Macaca mulatta ACOT7, palmitoyl-CoA hydrolase

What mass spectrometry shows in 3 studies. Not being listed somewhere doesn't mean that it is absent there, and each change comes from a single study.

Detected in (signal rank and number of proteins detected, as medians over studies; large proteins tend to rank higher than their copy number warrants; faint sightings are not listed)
* hypothalamus: no. 220 of 6100 (1 study)
* frontal pole: no. 380 of 6000 (1 study)
* seminal plasma: no. 380 of 1600 (1 study)
* thymus: no. 780 of 6800 (1 study)
* pituitary gland: no. 950 of 7200 (1 study)
* entorhinal cortex: no. 420 of 1300 (1 study)
* dorsolateral prefrontal cortex: no. 420 of 1100 (1 study)
* primary visual cortex: no. 450 of 1200 (1 study)
* skin of back: no. 1100 of 5300 (1 study)
* carotid artery: no. 1300 of 4500 (1 study)
* uterus: no. 1400 of 4800 (1 study)
* cecum: no. 1600 of 6500 (1 study)
* ileocecum: no. 1500 of 5300 (1 study)
* aortic arch: no. 1600 of 4800 (1 study)
* fallopian tube: no. 2000 of 6400 (1 study)
* stomach: no. 2100 of 6600 (1 study)
* adrenal gland: no. 2100 of 7100 (1 study)
* duodenum: no. 2000 of 5900 (1 study)
* ovary: no. 2200 of 4400 (1 study)
* femoral vein: no. 1900 of 3300 (1 study)
* liver: no. 3200 of 4900 (1 study)
* lung: no. 3700 of 6200 (1 study)
* spleen: no. 4500 of 6400 (1 study)